**Macaca fascicularis GSPT1 (G1 to S phase transition 1)**

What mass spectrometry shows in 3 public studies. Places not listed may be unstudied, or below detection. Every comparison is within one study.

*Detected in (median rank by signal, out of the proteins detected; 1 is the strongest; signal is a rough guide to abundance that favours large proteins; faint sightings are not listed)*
  spinal cord	rank 1000 of 5200 (1 study)
  cerebral cortex	rank 1300 of 5300 (1 study)
  liver	rank 2000 of 4300 (1 study)

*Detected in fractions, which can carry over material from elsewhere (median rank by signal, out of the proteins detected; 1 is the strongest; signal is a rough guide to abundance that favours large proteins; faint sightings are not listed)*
  cerebral cortex, synaptosomes	rank 1700 of 7900 (1 study)